## JEQ12_000732 (D-3-phosphoglycerate dehydrogenase), Ovis aries

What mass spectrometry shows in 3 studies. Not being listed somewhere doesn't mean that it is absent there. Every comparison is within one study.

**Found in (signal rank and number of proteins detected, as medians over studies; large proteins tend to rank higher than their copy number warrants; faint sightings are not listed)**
• liver	no. 160 of 4800 (1 study)
• lymphatic muscle cells	no. 350 of 770 (1 study)

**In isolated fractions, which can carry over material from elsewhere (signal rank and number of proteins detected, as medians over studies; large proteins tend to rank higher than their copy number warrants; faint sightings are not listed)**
• amniotic epithelial cells, culture medium	no. 480 of 2400 (1 study)